== Arhgap23 – Rho GTPase-activating protein 23 isoform X2 in Mesocricetus auratus ==

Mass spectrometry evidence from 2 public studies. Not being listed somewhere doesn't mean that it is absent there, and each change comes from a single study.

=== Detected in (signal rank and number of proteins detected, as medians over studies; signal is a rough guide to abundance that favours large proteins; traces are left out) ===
  BHK-21 cells: #3500 of 7000 (1 study)
  inferior colliculus: #3400 of 5000 (1 study)

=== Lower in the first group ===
  4 °C cold exposure vs 37 °C [hamster BHK-21 fibroblast cells]: 1.6-fold (n=4)